== Zea mays LOC100274365 Ribulose-phosphate 3-epimerase ==

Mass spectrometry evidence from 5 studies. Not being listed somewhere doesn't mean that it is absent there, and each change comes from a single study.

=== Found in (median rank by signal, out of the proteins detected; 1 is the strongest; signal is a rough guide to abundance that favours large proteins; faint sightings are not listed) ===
leaf (Zea mays with Bipolaris maydis) | #150 of 680 (1 study)
leaf | #260 of 1500 (3 studies, 83 to 640)
root | #1400 of 2200 (1 study)

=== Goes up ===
water stress vs well-watered — leaves of drought-tolerant popcorn inbred line L71 (Zea mays var. everta) — 1.6-fold (n=3)

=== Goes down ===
PEG osmotic stress vs control in tolerant line — leaves of popcorn maize seedlings of the osmotic-tolerant inbred line 1824-2 — 4-fold (n=3)
PEG osmotic stress vs control in sensitive line — leaves of popcorn maize seedlings of the osmotic-sensitive inbred line 1877-3 — 5-fold (n=3)